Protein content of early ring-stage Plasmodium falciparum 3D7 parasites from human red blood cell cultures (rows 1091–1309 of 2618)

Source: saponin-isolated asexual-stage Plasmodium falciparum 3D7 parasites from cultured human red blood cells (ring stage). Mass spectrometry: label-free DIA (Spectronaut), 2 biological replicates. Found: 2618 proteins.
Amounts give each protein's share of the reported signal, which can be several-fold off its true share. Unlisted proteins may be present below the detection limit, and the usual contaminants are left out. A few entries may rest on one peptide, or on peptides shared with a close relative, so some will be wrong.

1091. PF3D7_0603300 dihydroorotate dehydrogenase from Plasmodium falciparum [64 ppm]
1092. PF3D7_1414800 small nuclear ribonucleoprotein-associated protein B, putative from Plasmodium falciparum [64 ppm]
1093. PF3D7_0320700 signal peptidase complex subunit 2 from Plasmodium falciparum [63 ppm]
1094. TMBIM1 Protein lifeguard 3 from Homo sapiens [63 ppm]
1095. PF3D7_1354400 V-type proton ATPase 21 kDa proteolipid subunit, putative from Plasmodium falciparum [63 ppm]
1096. PF3D7_0612700 6-cysteine protein P12 from Plasmodium falciparum [63 ppm]
1097. PF3D7_1034000 Sec1 family protein, putative from Plasmodium falciparum [63 ppm]
1098. PF3D7_1366600 signal recognition particle receptor subunit alpha, putative from Plasmodium falciparum [63 ppm]
1099. ATP2B4 Plasma membrane calcium-transporting ATPase 4 from Homo sapiens [62 ppm]
1100. PF3D7_1335000 MSP7-like protein from Plasmodium falciparum [62 ppm]
1101. CLIC1 Chloride intracellular channel protein 1 from Homo sapiens [62 ppm]
1102. PF3D7_0909300 apoptosis-related protein from Plasmodium falciparum [62 ppm]
1103. PF3D7_1438000 eukaryotic translation initiation factor eIF2A, putative from Plasmodium falciparum [62 ppm]
1104. CD59 CD59 glycoprotein from Homo sapiens [61 ppm]
1105. PF3D7_0318100 stomatin-like protein, putative from Plasmodium falciparum [61 ppm]
1106. PF3D7_1328100 proteasome subunit beta type-7, putative from Plasmodium falciparum [61 ppm]
1107. PF3D7_1367600 ribosome biogenesis protein MRT4, putative from Plasmodium falciparum [61 ppm]
1108. PF3D7_1113700 glyoxalase I from Plasmodium falciparum [61 ppm]
1109. PF3D7_1345600 inner membrane complex protein from Plasmodium falciparum [61 ppm]
1110. PCBP1 Poly(rC)-binding protein 1 from Homo sapiens [61 ppm]
1111. PF3D7_1237000 SUMO-activating enzyme subunit 2 from Plasmodium falciparum [61 ppm]
1112. PF3D7_1336900 tryptophan--tRNA ligase from Plasmodium falciparum [61 ppm]
1113. PF3D7_1369500 conserved protein, unknown function from Plasmodium falciparum [60 ppm]
1114. PF3D7_0615800 conserved oligomeric Golgi complex subunit 4, putative from Plasmodium falciparum [60 ppm]
1115. PF3D7_0801000 Plasmodium exported protein (PHISTc), unknown function from Plasmodium falciparum [60 ppm]
1116. PF3D7_0514900 conserved Plasmodium protein, unknown function from Plasmodium falciparum [60 ppm]
1117. PF3D7_0912900 26S proteasome regulatory subunit RPN8, putative from Plasmodium falciparum [60 ppm]
1118. ACOT7 Cytosolic acyl coenzyme A thioester hydrolase from Homo sapiens [60 ppm]
1119. PF3D7_0802800 serine/threonine protein phosphatase 2B catalytic subunit A from Plasmodium falciparum [60 ppm]
1120. PF3D7_0406200 sexual stage-specific protein precursor from Plasmodium falciparum [60 ppm]
1121. PF3D7_0419500 conserved Plasmodium membrane protein, unknown function from Plasmodium falciparum [59 ppm]
1122. PF3D7_1243600 translation initiation factor SUI1, putative from Plasmodium falciparum [59 ppm]
1123. PF3D7_0806500 DnaJ protein, putative from Plasmodium falciparum [59 ppm]
1124. PF3D7_1459600 conserved Plasmodium protein, unknown function from Plasmodium falciparum [59 ppm]
1125. PF3D7_1135100 protein phosphatase PPM8, putative from Plasmodium falciparum [59 ppm]
1126. PF3D7_0524400 ribosome-interacting GTPase 1, putative from Plasmodium falciparum [59 ppm]
1127. ATP5F1B ATP synthase F(1) complex subunit beta, mitochondrial from Homo sapiens [59 ppm]
1128. PF3D7_0518200 SWIB/MDM2 domain-containing protein from Plasmodium falciparum [59 ppm]
1129. PF3D7_1304400 PUB domain-containing protein, putative from Plasmodium falciparum [58 ppm]
1130. TPI1 Triosephosphate isomerase from Homo sapiens [58 ppm]
1131. PF3D7_0217900 conserved Plasmodium protein, unknown function from Plasmodium falciparum [58 ppm]
1132. PF3D7_0801800 mannose-6-phosphate isomerase, putative from Plasmodium falciparum [58 ppm]
1133. PF3D7_0410900 conserved Plasmodium protein, unknown function from Plasmodium falciparum [58 ppm]
1134. PF3D7_1457500 vacuolar protein sorting-associated protein 4 from Plasmodium falciparum [58 ppm]
1135. PF3D7_0112000 TatD-like deoxyribonuclease from Plasmodium falciparum [57 ppm]
1136. PPME1 Protein phosphatase methylesterase 1 from Homo sapiens [57 ppm]
1137. TMT1A Thiol S-methyltransferase TMT1A from Homo sapiens [57 ppm]
1138. PF3D7_0316500 kinetochore protein NUF2, putative from Plasmodium falciparum [57 ppm]
1139. PF3D7_0702900 centrin, putative from Plasmodium falciparum [57 ppm]
1140. HNRNPH3 Heterogeneous nuclear ribonucleoprotein H3 from Homo sapiens [57 ppm]
1141. PF3D7_0304200 EH domain-containing protein from Plasmodium falciparum [57 ppm]
1142. TBCEL Tubulin-specific chaperone cofactor E-like protein from Homo sapiens [56 ppm]
1143. PF3D7_1313000 ubiquitin-like protein nedd8 homologue, putative from Plasmodium falciparum [56 ppm]
1144. PF3D7_0820500 protein transport protein YIF1, putative from Plasmodium falciparum [56 ppm]
1145. ICAM4 Intercellular adhesion molecule 4 from Homo sapiens [56 ppm]
1146. PF3D7_0729200 1-cys peroxiredoxin from Plasmodium falciparum [56 ppm]
1147. PF3D7_1455400 hemolysin III from Plasmodium falciparum [56 ppm]
1148. PF3D7_1248700 conserved Plasmodium protein, unknown function from Plasmodium falciparum [56 ppm]
1149. PF3D7_1412600 deoxyhypusine synthase from Plasmodium falciparum [55 ppm]
1150. PF3D7_0705400 DNA replication licensing factor MCM7 from Plasmodium falciparum [55 ppm]
1151. PF3D7_1435400 ER membrane protein complex subunit 4, putative from Plasmodium falciparum [55 ppm]
1152. MAP2K3 Dual specificity mitogen-activated protein kinase kinase 3 from Homo sapiens [55 ppm]
1153. PF3D7_1458100 protein PET117, putative from Plasmodium falciparum [55 ppm]
1154. SRI Sorcin from Homo sapiens [55 ppm]
1155. PF3D7_0311300 phosphatidylinositol 3- and 4-kinase, putative from Plasmodium falciparum [55 ppm]
1156. ATG7 Ubiquitin-like modifier-activating enzyme ATG7 from Homo sapiens [55 ppm]
1157. PF3D7_0305300 conserved Plasmodium membrane protein, unknown function from Plasmodium falciparum [55 ppm]
1158. PF3D7_1125400 mitochondrial import inner membrane translocase subunit TIM44, putative from Plasmodium falciparum [55 ppm]
1159. PF3D7_1426700 phosphoenolpyruvate carboxylase from Plasmodium falciparum [54 ppm]
1160. GEMIN5 Gem-associated protein 5 from Homo sapiens [54 ppm]
1161. PF3D7_1140700 conserved Plasmodium protein, unknown function from Plasmodium falciparum [54 ppm]
1162. PF3D7_0420600 conserved Plasmodium protein, unknown function from Plasmodium falciparum [54 ppm]
1163. PF3D7_1031200 MORN repeat-containing protein 1 from Plasmodium falciparum [54 ppm]
1164. GLRX3 Glutaredoxin-3 from Homo sapiens [54 ppm]
1165. PF3D7_0904400 signal peptidase complex subunit 3, putative from Plasmodium falciparum [54 ppm]
1166. PF3D7_1458000 cysteine proteinase falcipain 1 from Plasmodium falciparum [53 ppm]
1167. PF3D7_0714200 conserved Plasmodium protein, unknown function from Plasmodium falciparum [53 ppm]
1168. GYPA Glycophorin-A from Homo sapiens [53 ppm]
1169. NUTF2 Nuclear transport factor 2 from Homo sapiens [53 ppm]
1170. PF3D7_0532100 early transcribed membrane protein 5 from Plasmodium falciparum [53 ppm]
1171. PF3D7_1102500 Plasmodium exported protein (PHISTb), unknown function from Plasmodium falciparum [53 ppm]
1172. PF3D7_1212100 peripheral plastid protein 1, putative from Plasmodium falciparum [53 ppm]
1173. PF3D7_1028400 nucleolar preribosomal assembly protein, putative from Plasmodium falciparum [53 ppm]
1174. PF3D7_0109200 cleavage and polyadenylation specificity factor subunit 5, putative from Plasmodium falciparum [53 ppm]
1175. PF3D7_0407200 peptidyl-tRNA hydrolase 2, putative from Plasmodium falciparum [53 ppm]
1176. PF3D7_1354600 60S ribosomal protein L7-2, putative from Plasmodium falciparum [53 ppm]
1177. PF3D7_0415300 cdc2-related protein kinase 3 from Plasmodium falciparum [53 ppm]
1178. PF3D7_0104300 ubiquitin carboxyl-terminal hydrolase 1, putative from Plasmodium falciparum [53 ppm]
1179. PF3D7_1118400 haloacid dehalogenase-like hydrolase, putative from Plasmodium falciparum [53 ppm]
1180. PF3D7_0716000 RNA-binding protein, putative from Plasmodium falciparum [52 ppm]
1181. PF3D7_1410000 ER membrane protein complex subunit 2, putative from Plasmodium falciparum [52 ppm]
1182. PF3D7_1125900 XTBD domain-containing protein, putative from Plasmodium falciparum [52 ppm]
1183. PF3D7_1327800 ribose-phosphate pyrophosphokinase, putative from Plasmodium falciparum [52 ppm]
1184. ACP1 Low molecular weight phosphotyrosine protein phosphatase from Homo sapiens [52 ppm]
1185. PF3D7_1210600 conserved Plasmodium protein, unknown function from Plasmodium falciparum [52 ppm]
1186. PF3D7_1036900 conserved Plasmodium protein, unknown function from Plasmodium falciparum [51 ppm]
1187. PF3D7_1342100 aconitate hydratase from Plasmodium falciparum [51 ppm]
1188. PF3D7_0301700 Plasmodium exported protein, unknown function from Plasmodium falciparum [51 ppm]
1189. PF3D7_0504600 2-oxoisovalerate dehydrogenase subunit beta, mitochondrial, putative from Plasmodium falciparum [51 ppm]
1190. TSN Translin from Homo sapiens [51 ppm]
1191. PF3D7_0627800 acetyl-CoA synthetase, putative from Plasmodium falciparum [51 ppm]
1192. PF3D7_0107000 centrin-1 from Plasmodium falciparum [51 ppm]
1193. FASN Fatty acid synthase from Homo sapiens [51 ppm]
1194. PF3D7_1332500 SAM-dependent RNA methyltransferase, putative from Plasmodium falciparum [51 ppm]
1195. PF3D7_1453200 conserved Plasmodium protein, unknown function from Plasmodium falciparum [51 ppm]
1196. PF3D7_0204900 2-methoxy-6-polyprenyl-1,4-benzoquinol methylase, mitochondrial, putative from Plasmodium falciparum [51 ppm]
1197. PF3D7_0208800 conserved Plasmodium protein, unknown function from Plasmodium falciparum [51 ppm]
1198. RTN4 Reticulon-4 from Homo sapiens [51 ppm]
1199. FERMT3 Fermitin family homolog 3 from Homo sapiens [50 ppm]
1200. FN3KRP Ketosamine-3-kinase from Homo sapiens [50 ppm]
1201. PF3D7_1349600 conserved Plasmodium protein, unknown function from Plasmodium falciparum [50 ppm]
1202. PF3D7_1310300 zinc finger protein, putative from Plasmodium falciparum [50 ppm]
1203. PF3D7_1250300 vacuolar protein sorting-associated protein 26, putative from Plasmodium falciparum [50 ppm]
1204. PF3D7_1477300 Plasmodium exported protein (PHIST), unknown function from Plasmodium falciparum [50 ppm]
1205. PF3D7_0602400 elongation factor G from Plasmodium falciparum [50 ppm]
1206. PF3D7_1416900 prefoldin subunit 2, putative from Plasmodium falciparum [50 ppm]
1207. PF3D7_1028600 conserved Plasmodium protein, unknown function from Plasmodium falciparum [50 ppm]
1208. IPO9 Importin-9 from Homo sapiens [50 ppm]
1209. PF3D7_0212500 conserved Plasmodium protein, unknown function from Plasmodium falciparum [50 ppm]
1210. PGAM2/PGAM1/PGAM4 Phosphoglycerate mutase 2 from Homo sapiens [50 ppm]
1211. PF3D7_1406700 vacuolar protein sorting-associated protein 29 from Plasmodium falciparum [50 ppm]
1212. PF3D7_0509000 alpha-soluble NSF attachment protein, putative from Plasmodium falciparum [50 ppm]
1213. PF3D7_0218700 pre-mRNA-processing protein 45, putative from Plasmodium falciparum [50 ppm]
1214. PF3D7_1213700 DNA-directed RNA polymerases I, II, and III subunit RPABC3, putative from Plasmodium falciparum [49 ppm]
1215. PF3D7_1107000 U6 snRNA-associated Sm-like protein LSm4, putative from Plasmodium falciparum [49 ppm]
1216. PF3D7_1317100 DNA replication licensing factor MCM4 from Plasmodium falciparum [49 ppm]
1217. PF3D7_1006700 conserved Plasmodium protein, unknown function from Plasmodium falciparum [49 ppm]
1218. PF3D7_1422400 conserved Plasmodium protein, unknown function from Plasmodium falciparum [49 ppm]
1219. PF3D7_0207500 serine repeat antigen 6 from Plasmodium falciparum [49 ppm]
1220. CTPS1 CTP synthase 1 from Homo sapiens [49 ppm]
1221. PF3D7_1201000 Plasmodium exported protein (PHISTb), unknown function from Plasmodium falciparum [49 ppm]
1222. PF3D7_0607000 translation initiation factor IF-2, putative from Plasmodium falciparum [49 ppm]
1223. PFKM ATP-dependent 6-phosphofructokinase, muscle type from Homo sapiens [49 ppm]
1224. PF3D7_0530200 phosphoenolpyruvate/phosphate translocator from Plasmodium falciparum [49 ppm]
1225. PF3D7_1341900 V-type proton ATPase subunit D, putative from Plasmodium falciparum [49 ppm]
1226. PF3D7_0617000 mitochondrial import receptor subunit TOM40, putative from Plasmodium falciparum [49 ppm]
1227. PSMG1 Proteasome assembly chaperone 1 from Homo sapiens [49 ppm]
1228. PF3D7_0828800 GPI-anchored micronemal antigen from Plasmodium falciparum [49 ppm]
1229. ST13 Hsc70-interacting protein from Homo sapiens [49 ppm]
1230. PF3D7_1017000 DNA polymerase delta catalytic subunit from Plasmodium falciparum [49 ppm]
1231. YWHAZ 14-3-3 protein zeta/delta from Homo sapiens [48 ppm]
1232. IPO7 Importin-7 from Homo sapiens [48 ppm]
1233. PF3D7_0706500 conserved Plasmodium protein, unknown function from Plasmodium falciparum [48 ppm]
1234. DNAJB2 DnaJ homolog subfamily B member 2 from Homo sapiens [48 ppm]
1235. PF3D7_0608310 sorting assembly machinery 50 kDa subunit, putative from Plasmodium falciparum [48 ppm]
1236. PF3D7_0905800 conserved Plasmodium protein, unknown function from Plasmodium falciparum [48 ppm]
1237. PF3D7_1032800 leucine-rich repeat protein from Plasmodium falciparum [48 ppm]
1238. PF3D7_1030100 pre-mRNA-splicing factor ATP-dependent RNA helicase PRP22, putative from Plasmodium falciparum [48 ppm]
1239. PF3D7_0707600 mediator of RNA polymerase II transcription subunit 10, putative from Plasmodium falciparum [48 ppm]
1240. PF3D7_0720700 phosphoinositide-binding protein, putative from Plasmodium falciparum [48 ppm]
1241. PF3D7_0411900 DNA polymerase alpha catalytic subunit A from Plasmodium falciparum [48 ppm]
1242. GNAI2 Guanine nucleotide-binding protein G(i) subunit alpha-2 from Homo sapiens [48 ppm]
1243. PF3D7_1241700 replication factor C subunit 4, putative from Plasmodium falciparum [48 ppm]
1244. PF3D7_0904500 prefoldin subunit 4, putative from Plasmodium falciparum [47 ppm]
1245. PF3D7_1124300 conserved protein, unknown function from Plasmodium falciparum [47 ppm]
1246. PF3D7_0817700 rhoptry neck protein 5 from Plasmodium falciparum [47 ppm]
1247. PF3D7_1427500 DNA mismatch repair protein MSH2, putative from Plasmodium falciparum [47 ppm]
1248. PF3D7_1446700 conserved Plasmodium protein, unknown function from Plasmodium falciparum [47 ppm]
1249. PF3D7_0807000 YEATS domain-containing protein, putative from Plasmodium falciparum [47 ppm]
1250. PF3D7_1340600 RNA lariat debranching enzyme, putative from Plasmodium falciparum [47 ppm]
1251. PF3D7_1463200 replication factor C subunit 3, putative from Plasmodium falciparum [47 ppm]
1252. PF3D7_1246400 myosin A tail domain interacting protein from Plasmodium falciparum [47 ppm]
1253. PF3D7_1442100 replication factor A protein 3, putative from Plasmodium falciparum [46 ppm]
1254. PF3D7_1142400 coproporphyrinogen-III oxidase from Plasmodium falciparum [46 ppm]
1255. RP2 Protein XRP2 from Homo sapiens [46 ppm]
1256. DOCK11 Dedicator of cytokinesis protein 11 from Homo sapiens [46 ppm]
1257. PF3D7_1347200 nucleoside transporter 1 from Plasmodium falciparum [46 ppm]
1258. PF3D7_1018300 peptidase, putative from Plasmodium falciparum [46 ppm]
1259. PF3D7_1474900 trailer hitch homolog, putative from Plasmodium falciparum [46 ppm]
1260. XPO7 Exportin-7 from Homo sapiens [46 ppm]
1261. PF3D7_1132300 nucleic acid binding protein, putative from Plasmodium falciparum [46 ppm]
1262. PF3D7_0620500 cleavage stimulation factor subunit 1, putative from Plasmodium falciparum [46 ppm]
1263. PF3D7_1332800 eukaryotic translation initiation factor 6, putative from Plasmodium falciparum [46 ppm]
1264. PF3D7_1322000 nucleoside-diphosphatase, putative from Plasmodium falciparum [46 ppm]
1265. PF3D7_0316700 protein YOP1, putative from Plasmodium falciparum [46 ppm]
1266. CAD Multifunctional protein CAD from Homo sapiens [45 ppm]
1267. PF3D7_1025100 glutamine--fructose-6-phosphate aminotransferase from Plasmodium falciparum [45 ppm]
1268. GANAB Neutral alpha-glucosidase AB from Homo sapiens [45 ppm]
1269. PF3D7_0831600 cytoadherence linked asexual protein 8 from Plasmodium falciparum [45 ppm]
1270. PF3D7_0202400 translation-enhancing factor from Plasmodium falciparum [45 ppm]
1271. PF3D7_0505100 trafficking protein particle complex subunit 8, putative from Plasmodium falciparum [45 ppm]
1272. PF3D7_0412200 conserved Plasmodium protein, unknown function from Plasmodium falciparum [45 ppm]
1273. PF3D7_1114100 rhomboid protease ROM1 from Plasmodium falciparum [45 ppm]
1274. PF3D7_1333000 20 kDa chaperonin from Plasmodium falciparum [45 ppm]
1275. PF3D7_0611400 SWIB/MDM2 domain-containing protein from Plasmodium falciparum [45 ppm]
1276. PSMD3 26S proteasome non-ATPase regulatory subunit 3 from Homo sapiens [45 ppm]
1277. PF3D7_0911900 falstatin from Plasmodium falciparum [45 ppm]
1278. TALDO1 Transaldolase from Homo sapiens [45 ppm]
1279. PF3D7_1239600 hydroxyethylthiazole kinase from Plasmodium falciparum [45 ppm]
1280. BLMH Bleomycin hydrolase from Homo sapiens [45 ppm]
1281. PF3D7_1234800 splicing factor 3B subunit 3, putative from Plasmodium falciparum [45 ppm]
1282. PF3D7_1332600 DNA-(apurinic or apyrimidinic site) lyase 1, putative from Plasmodium falciparum [44 ppm]
1283. PF3D7_1351100 conserved protein, unknown function from Plasmodium falciparum [44 ppm]
1284. PF3D7_1433400 zinc finger protein, putative from Plasmodium falciparum [44 ppm]
1285. PF3D7_1132000 ubiquitin-like protein, putative from Plasmodium falciparum [44 ppm]
1286. PF3D7_1477700 Plasmodium exported protein (PHISTa), unknown function from Plasmodium falciparum [44 ppm]
1287. PF3D7_1008800 nucleolar protein 5, putative from Plasmodium falciparum [44 ppm]
1288. PF3D7_1319300 tRNA (guanine(26)-N(2))-dimethyltransferase, putative from Plasmodium falciparum [44 ppm]
1289. PF3D7_1209000 mago-binding protein, putative from Plasmodium falciparum [44 ppm]
1290. PF3D7_0816400 EF-hand calcium-binding domain-containing protein, putative from Plasmodium falciparum [44 ppm]
1291. PF3D7_0305200 conserved Plasmodium protein, unknown function from Plasmodium falciparum [44 ppm]
1292. PF3D7_1120500 tRNA nucleotidyltransferase, putative from Plasmodium falciparum [44 ppm]
1293. PF3D7_1140200 conserved Plasmodium protein, unknown function from Plasmodium falciparum [44 ppm]
1294. PF3D7_1308900 mRNA-decapping enzyme 2, putative from Plasmodium falciparum [44 ppm]
1295. PF3D7_1420900 mannose-1-phosphate guanyltransferase, putative from Plasmodium falciparum [44 ppm]
1296. CLNS1A Methylosome subunit pICln from Homo sapiens [44 ppm]
1297. PF3D7_1219900 ribulose-phosphate 3-epimerase, putative from Plasmodium falciparum [44 ppm]
1298. PF3D7_0218000 replication factor C subunit 2, putative from Plasmodium falciparum [44 ppm]
1299. PF3D7_1455500 AP-1 complex subunit gamma, putative from Plasmodium falciparum [43 ppm]
1300. CAST Calpastatin from Homo sapiens [43 ppm]
1301. PF3D7_0811200 ER membrane protein complex subunit 1, putative from Plasmodium falciparum [43 ppm]
1302. PF3D7_0219400 ribosome associated membrane protein RAMP4, putative, unspecified product from Plasmodium falciparum [43 ppm]
1303. PF3D7_1348500 TBC domain protein, putative from Plasmodium falciparum [43 ppm]
1304. C3 Complement C3 from Homo sapiens [43 ppm]
1305. PF3D7_1316600 choline-phosphate cytidylyltransferase from Plasmodium falciparum [42 ppm]
1306. CD58 Lymphocyte function-associated antigen 3 from Homo sapiens [42 ppm]
1307. PF3D7_0705500 inositol-phosphate phosphatase, putative from Plasmodium falciparum [42 ppm]
1308. PF3D7_0914200 phospholipid or glycerol acyltransferase, putative from Plasmodium falciparum [42 ppm]
1309. PF3D7_1438700 DNA primase small subunit from Plasmodium falciparum [42 ppm]